== TG 20:0_32:2 ==

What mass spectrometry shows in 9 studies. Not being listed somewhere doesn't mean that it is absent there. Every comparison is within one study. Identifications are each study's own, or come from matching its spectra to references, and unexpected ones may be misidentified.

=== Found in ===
• blood plasma (Homo sapiens): 3 studies
• blood serum (Homo sapiens): 1 study
• MCF-7 cells (Homo sapiens): 1 study
• T-47D cells (Homo sapiens): 1 study
• A549 cells (Homo sapiens): 1 study
• liver (Mus musculus): 1 study
• white adipose tissue (Myotis lucifugus): 1 study

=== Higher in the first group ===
• bone marrow-derived macrophages from male C57BL/6J mice; TLR3 ligand (48 h) vs no ligand, both preloaded with acetylated LDL: 3.6× (n=4)
• bone marrow-derived macrophages from male C57BL/6J mice; TLR4 ligand (48 h) vs no ligand, both preloaded with acetylated LDL: 3.6× (n=4)
• bone marrow-derived macrophages from male C57BL/6J mice; TLR7 ligand (48 h) vs no ligand, both preloaded with acetylated LDL: 2.9× (n=4)
• bone marrow-derived macrophages from male C57BL/6J mice; TLR9 ligand (48 h) vs no ligand, both preloaded with acetylated LDL: 1.6× (n=4)
• human MCF-7 breast cancer cells; palbociclib (200 nM, 7 days) vs DMSO: 1.5× (n=4)
• human MCF-7 breast cancer cells; giredestrant plus palbociclib (7 days) vs DMSO: 3× (n=4)

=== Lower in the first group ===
• human T-47D breast cancer cells; giredestrant (1 nM, 7 days) vs DMSO: 1.5× (n=4)
• human T-47D breast cancer cells; giredestrant plus palbociclib (7 days) vs DMSO: 2.1× (n=4)